**I79_012106 (proton-translocating NAD(P)(+) transhydrogenase) in Cricetulus griseus [G3HMX6]**

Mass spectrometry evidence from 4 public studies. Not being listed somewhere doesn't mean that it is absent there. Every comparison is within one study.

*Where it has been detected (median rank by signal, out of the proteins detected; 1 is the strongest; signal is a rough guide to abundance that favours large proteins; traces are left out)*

CHO-K1GS cells | #590 of 4700 (1 study)
CHO-K1 cells | #1500 of 4400 (3 studies, 950 to 1900)

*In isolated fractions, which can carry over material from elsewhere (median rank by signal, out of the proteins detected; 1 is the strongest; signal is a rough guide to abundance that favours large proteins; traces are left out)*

CHO cells, subcellular fractions pooled | #720 of 4600 (1 study)